# Note:Similar to RPS0 Small ribosomal subunit protein uS2 (Yarrowia lipolytica (strain CLIB 122 / E 150)) (RPS0), Yarrowia lipolytica [YALI_ATCC20460_A005590.1]

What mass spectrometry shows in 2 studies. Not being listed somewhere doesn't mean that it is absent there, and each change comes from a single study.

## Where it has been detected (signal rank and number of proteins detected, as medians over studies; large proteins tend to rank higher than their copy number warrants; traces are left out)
  cultured cells: #250 of 4300 (2 studies, 42 to 450)

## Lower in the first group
  29 h vs 8 h [Yarrowia lipolytica W29 cells in a time-course culture]: 1.6× (n=2)
  50 h vs 8 h [Yarrowia lipolytica W29 cells in a time-course culture]: 1.8× (n=3)